# Homo sapiens STK40 Serine/threonine-protein kinase 40

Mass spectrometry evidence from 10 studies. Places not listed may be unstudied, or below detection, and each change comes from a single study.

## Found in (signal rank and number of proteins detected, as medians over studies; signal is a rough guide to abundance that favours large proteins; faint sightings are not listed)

iPSC-derived dopaminergic neurons [rank 2800 of 8800 (1 study)]

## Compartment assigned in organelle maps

nucleus [NCI-H727 cells]

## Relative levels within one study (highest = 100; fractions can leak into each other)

HCC1187 cells 100, HCC70 cells 81, SK-BR-3 cells 55, HCC1937 cells 52, down to HCC1954 cells 41

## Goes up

MLN4924 (2 µM, 6 h) vs DMSO, in human HEK293T cells: quantified only in MLN4924 6 h (n=3)
MLN4924 (2 µM, 24 h) vs DMSO, in human HEK293T cells: quantified only in MLN4924 24 h (n=3)
elesclomol with CuCl2 vs vehicle (DMSO), in human HT-1080 fibrosarcoma cells: 2.2x (n=3)

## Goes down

MVA infection (12 h) vs mock-infected (12 h), in PMA-differentiated human THP-1 macrophages: 2.5x (n=2)
MVA infection with cytosine arabinoside (12 h) vs mock-infected (12 h), in PMA-differentiated human THP-1 macrophages: 2.5x (n=2)

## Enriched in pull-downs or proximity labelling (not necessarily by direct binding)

GFP-TRIB3 pull-down vs GFP alone, in anti-GFP pull-downs from human HEK293T cells transiently expressing GFP-fusion proteins: quantified only in TRIB3 WT (n=3)
GFP-TRIB3 N-terminal deletion pull-down vs GFP alone, in anti-GFP pull-downs from human HEK293T cells transiently expressing GFP-fusion proteins: quantified only in TRIB3 dN (n=3)
GFP-TRIB2 pull-down vs GFP alone, in anti-GFP pull-downs from human HEK293T cells transiently expressing GFP-fusion proteins: quantified only in TRIB2 (n=3)
VPS72 antibody IP vs GFP antibody IP, in native mononucleosome chromatin immunoprecipitates from human HEK293T cells: quantified only in VPS72 IP (n=2)
anti-TBX5 pull-down vs control, in anti-TBX5 pull-downs from nuclear extracts of human iPSC-derived cardiac progenitors: quantified only in TBX5 (n=3)
JUN IP in DMSO-treated cells vs JUN IP in JUN-knockout cells, in anti-JUN immunoprecipitates from nuclear extracts of human SAOS-2 cells: quantified only in DMSO IP (n=4)